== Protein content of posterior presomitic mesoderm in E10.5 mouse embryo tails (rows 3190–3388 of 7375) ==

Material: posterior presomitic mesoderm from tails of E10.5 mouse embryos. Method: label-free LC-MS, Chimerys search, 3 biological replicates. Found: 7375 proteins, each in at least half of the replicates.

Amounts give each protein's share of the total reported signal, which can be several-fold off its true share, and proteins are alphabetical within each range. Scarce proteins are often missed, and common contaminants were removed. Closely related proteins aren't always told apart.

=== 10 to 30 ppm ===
symbol	protein name
Aaas	Aladin
Abt1	Activator of basal transcription 1
Acad11	Acyl-CoA dehydrogenase family member 11
Acot9	Acyl-coenzyme A thioesterase 9, mitochondrial
Acta2	Actin, aortic smooth muscle
Adam17	A disintegrin and metallopeptidase domain 17
Alpl	Alkaline phosphatase
Ap1s1	AP-1 complex subunit sigma-1A
Ap3s1	AP-3 complex subunit sigma-1
Apaf1	Apoptotic protease-activating factor 1
Arap1	Arf-GAP with Rho-GAP domain, ANK repeat and PH domain-containing protein 1
Arih2	Ariadne homolog 2 (Drosophila), isoform CRA_a
Arl1	ADP-ribosylation factor-like protein 1
Arl6ip5	PRA1 family protein 3
Arpc5l	Actin-related protein 2/3 complex subunit 5-like protein
Atg2b	Autophagy-related protein 2 homolog B
Atp6v1g1	V-type proton ATPase subunit G 1
B3glct	Beta-1,3-glucosyltransferase
Bcas3	BCAS3 microtubule associated cell migration factor
Bub1	Mitotic checkpoint serine/threonine-protein kinase BUB1
Bud23	Uncharacterized protein
Cast	Calpastatin
Ccnd1	G1/S-specific cyclin-D1
Cd151	CD151 antigen
Cdk2ap1	Cyclin-dependent kinase 2-associated protein 1
Cdk5rap3	Putative uncharacterized protein
Celsr1	Cadherin EGF LAG seven-pass G-type receptor 1
Cenpv	Centromere protein V
Ces1c	Carboxylesterase 1C
Cfap20	Cilia- and flagella-associated protein 20
Chd5	Chromodomain-helicase-DNA-binding protein 5
Chmp1a	Charged multivesicular body protein 1a
Chmp1b2	Charged multivesicular body protein 1B2
Chtf18	CTF18, chromosome transmission fidelity factor 18 homolog (S. cerevisiae), isoform CRA_a
Cltb	Clathrin light chain
Cog5	Conserved oligomeric Golgi complex subunit 5
Cox7c	Cytochrome c oxidase subunit 7C, mitochondrial
Crip2	Cysteine-rich protein 2
Ddx10	Probable ATP-dependent RNA helicase DDX10
Dhps	Deoxyhypusine synthase
Dna2	DNA replication ATP-dependent helicase/nuclease DNA2
Dnajc17	DnaJ homolog subfamily C member 17
Dpm1	Dolichol-phosphate mannosyltransferase subunit 1
Dus3l	tRNA-dihydrouridine(47) synthase
Ecd	Protein ecdysoneless homolog
Eif1a	Putative uncharacterized protein
Engase	Cytosolic endo-beta-N-acetylglucosaminidase
Enoph1	Enolase-phosphatase E1
Exoc5	Exocyst complex component 5
Fam193a	Protein FAM193A
Fam91a1	Protein FAM91A1
Fam98a	Protein FAM98A
Fcf1	rRNA-processing protein FCF1 homolog
Fcsk	L-fucose kinase
Fdft1	Squalene synthase
Flot1	Flotillin-1
Fsd1	Fibronectin type III and SPRY domain-containing protein 1
Ftsj1	tRNA (cytidine(32)/guanosine(34)-2'-O)-methyltransferase
Fuca1	Putative uncharacterized protein
Gclm	Glutamate--cysteine ligase regulatory subunit
Gins1	DNA replication complex GINS protein PSF1
Gins3	DNA replication complex GINS protein PSF3
Glmn	Glomulin
Golph3	Golgi phosphoprotein 3
Gpd1l	Glycerol-3-phosphate dehydrogenase
Gss	Glutathione synthetase
Gusb	Beta-glucuronidase
H13	Histocompatibility 13
Habp2	Factor VII-activating protease
Hars2	Histidine--tRNA ligase, mitochondrial
Haus7	HAUS augmin-like complex subunit 7
Hddc2	5'-deoxynucleotidase HDDC2
Heatr6	HEAT repeat-containing protein 6
Hgh1	Protein HGH1 homolog
Hif1an	Hypoxia-inducible factor 1-alpha inhibitor
Hmgcr	3-hydroxy-3-methylglutaryl-coenzyme A reductase
Htt	Huntingtin
Ift22	Intraflagellar transport protein 22 homolog
Insr	Tyrosine-protein kinase receptor
Iqgap3	IQ motif-containing GTPase-activating protein 3
Irf2bpl	Probable E3 ubiquitin-protein ligase IRF2BPL
Kcmf1	E3 ubiquitin-protein ligase KCMF1
Keap1	Kelch-like ECH-associated protein 1
Khdrbs3	KH domain-containing, RNA-binding, signal transduction-associated protein 3
Klhl22	Kelch-like protein 22
Lage3	L antigen family, member 3
Limd1	LIM domain-containing protein 1
Llph	
Max	Protein max
Mecr	Enoyl-[acyl-carrier-protein] reductase, mitochondrial
Med12	Mediator of RNA polymerase II transcription subunit 12
Med16	Mediator of RNA polymerase II transcription subunit 16
Med24	Mediator of RNA polymerase II transcription subunit 24
Mest	Mesoderm specific transcript, isoform CRA_a
Mettl13	eEF1A lysine and N-terminal methyltransferase
Mia2	Melanoma inhibitory activity protein 2
Mib2	E3 ubiquitin-protein ligase MIB2
Mmut	Methylmalonyl-CoA mutase, mitochondrial
Mrpl16	Large ribosomal subunit protein uL16m
Mrpl19	Large ribosomal subunit protein bL19m
Mrps31	Small ribosomal subunit protein mS31
Mt2	Metallothionein-2
Mvk	Mevalonate kinase
Mxra7	Matrix-remodeling-associated protein 7
Mycbp2	E3 ubiquitin-protein ligase MYCBP2
Myo1c	Unconventional myosin-Ic
Naa30	N-alpha-acetyltransferase 30
Napg	Gamma-soluble NSF attachment protein
Nbas	Neuroblastoma-amplified sequence
Ncapd3	Jacobsen syndrome region 2 protein
Ncapg2	Condensin-2 complex subunit G2
Ndc1	Nucleoporin NDC1
Ndufa5	NADH dehydrogenase [ubiquinone] 1 alpha subcomplex subunit 5
Nek1	Nek1 protein
Nfs1	Cysteine desulfurase
Nkrf	NF-kappa-B-repressing factor
Nol7	U3 small nucleolar RNA-associated protein NOL7
Nrp2	Neuropilin-2
Nynrin	Protein NYNRIN
Paox	Peroxisomal N1-acetyl-spermine/spermidine
Parn	Poly(A)-specific ribonuclease PARN
Pcf11	Pre-mRNA cleavage complex 2 protein Pcf11
Peg10	Retrotransposon-derived protein PEG10
Pfn2	Profilin-2
Pign	GPI ethanolamine phosphate transferase 1
Pigs	GPI-anchor transamidase component PIGS
Pih1d1	PIH1 domain-containing protein 1
Plxna1	Plexin-A1
Ppp2ca	Serine/threonine-protein phosphatase 2A catalytic subunit alpha isoform
Prmt7	Protein arginine N-methyltransferase 7
Prrc1	Protein PRRC1
Prxl2b	Prostamide/prostaglandin F synthase
Psph	Phosphoserine phosphatase
Ptpn9	Tyrosine-protein phosphatase non-receptor type 9
Rab5a	Ras-related protein Rab-5A
Rabl2	Rab-like protein 2A
Rasa3	Ras GTPase-activating protein 3
Rb1cc1	RB1-inducible coiled-coil 1
Rbm15b	Putative RNA-binding protein 15B
Rcor1	REST corepressor 1
Reep5	Receptor expression-enhancing protein
Rhot1	Mitochondrial Rho GTPase 1
Rnaset2b	Ribonuclease T2-B
Rpe	Ribulose-phosphate 3-epimerase
Rpf1	Ribosome production factor 1
Rpp40	Ribonuclease P protein subunit p40
Rprd1a	Regulation of nuclear pre-mRNA domain-containing protein 1A
Rrp7a	Putative uncharacterized protein
Rtf2	Putative uncharacterized protein
Sco2	Protein SCO2 homolog, mitochondrial
Sde2	Splicing regulator SDE2
Sdf2	Stromal cell-derived factor 2
Selenof	Selenoprotein F
Sh3glb2	Endophilin-B2
Sik3	Serine/threonine-protein kinase SIK3
Sinhcaf	SIN3-HDAC complex-associated factor
Skp2	Putative uncharacterized protein
Slc27a3	Long-chain fatty acid transport protein 3
Sort1	Sortilin
Spcs1	Signal peptidase complex subunit 1
Spcs3	Signal peptidase complex subunit 3
Sptb	Spectrin beta chain
Sqstm1	Sequestosome-1
Srp19	Putative uncharacterized protein
Ssbp3	Single-stranded DNA-binding protein 3
Steep1	STING ER exit protein
Stk38l	Serine/threonine-protein kinase 38-like
Stk4	Serine/threonine-protein kinase 4
Sugp1	SURP and G-patch domain-containing protein 1
Sumf2	Inactive C-alpha-formylglycine-generating enzyme 2
Suv39h1	Histone-lysine N-methyltransferase
Syap1	Synapse-associated protein 1
Tbcc	Tubulin-specific chaperone C
Tcf25	Ribosome quality control complex subunit TCF25
Tmem11	Transmembrane protein 11, mitochondrial
Tmem14c	Transmembrane protein 14C
Tmx3	Protein disulfide-isomerase TMX3
Tor1aip1	Torsin-1A-interacting protein 1
Tpbg	Trophoblast glycoprotein
Trappc3	Trafficking protein particle complex subunit 3
Trim32	E3 ubiquitin-protein ligase TRIM32
Triobp	TRIO and F-actin-binding protein
Trp53bp2	Transformation-related protein 53-binding protein 2
Ttc1	Tetratricopeptide repeat protein 1
Uba5	Ubiquitin-like modifier-activating enzyme 5
Ube2q1	Ubiquitin-conjugating enzyme E2 Q1
Ufd1	Ubiquitin recognition factor in ER-associated degradation protein 1
Ufl1	E3 UFM1-protein ligase 1
Usp36	Ubiquitin carboxyl-terminal hydrolase 36
Usp42	Ubiquitin carboxyl-terminal hydrolase 42
Vamp7	Vesicle-associated membrane protein 7
Vcam1	Vascular cell adhesion protein 1
Vps45	Vacuolar protein sorting-associated protein 45
Washc5	WASH complex subunit 5
Zfand6	AN1-type zinc finger protein 6
Zmiz1	Zinc finger MIZ domain-containing protein 1
Znf219	Zinc finger protein 219
Znf598	E3 ubiquitin-protein ligase ZNF598
Znf687	Zinc finger protein 687